## ITCH E3 ubiquitin-protein ligase in Chlorocebus sabaeus [A0A0D9RI42]

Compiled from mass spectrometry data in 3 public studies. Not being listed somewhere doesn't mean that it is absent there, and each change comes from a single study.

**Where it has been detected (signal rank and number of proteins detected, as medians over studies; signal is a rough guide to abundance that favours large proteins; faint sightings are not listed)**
Vero E6 cells: rank 1900 of 5100 (2 studies, 1700 to 2100)
Vero E6 cells (Chlorocebus sabaeus with Severe acute respiratory syndrome coronavirus 2): rank 2000 of 5200 (2 studies, 1900 to 2000)
COS-7 cells: rank 3000 of 7900 (1 study)